## puf, Ubiquitin carboxyl-terminal hydrolase puf in Drosophila melanogaster

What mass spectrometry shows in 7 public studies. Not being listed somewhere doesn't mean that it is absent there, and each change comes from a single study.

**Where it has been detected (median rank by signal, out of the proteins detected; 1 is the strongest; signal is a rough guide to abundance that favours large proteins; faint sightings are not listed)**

• preblastoderm embryo extract | no. 480 of 2500 (1 study)
• S2R+ cells | no. 660 of 4200 (1 study)
• prepupa | no. 1900 of 6900 (1 study)
• testis | no. 1700 of 5700 (1 study)
• larva | no. 2000 of 5000 (1 study)
• head | no. 3100 of 5800 (2 studies, 2200 to 3900)

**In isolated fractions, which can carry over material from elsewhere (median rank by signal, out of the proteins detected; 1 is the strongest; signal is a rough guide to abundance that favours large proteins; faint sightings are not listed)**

• S2 cells, lipid droplets | no. 540 of 4100 (1 study)

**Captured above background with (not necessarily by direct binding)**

• Myc-GFP-Hakai long pull-down vs Myc-GFP alone [GFP-trap pull-downs from Drosophila S2R+ cells]: quantified only in Hakai long (n=2)